**SRT2, NAD-dependent protein deacylase SRT2 in Arabidopsis thaliana**

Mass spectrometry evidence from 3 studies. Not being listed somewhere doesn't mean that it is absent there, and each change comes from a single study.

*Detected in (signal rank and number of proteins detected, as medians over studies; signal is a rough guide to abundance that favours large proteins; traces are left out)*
  seed  rank 1000 of 7800 (1 study)
  whole plant  rank 5100 of 10000 (1 study)

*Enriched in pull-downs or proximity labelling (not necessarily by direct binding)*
  anti-HA pull-downs from mitochondria purified from Arabidopsis thaliana; mtIF3-HA pull-down vs wild-type control pull-down: quantified only in mtIF3-HA (n=2)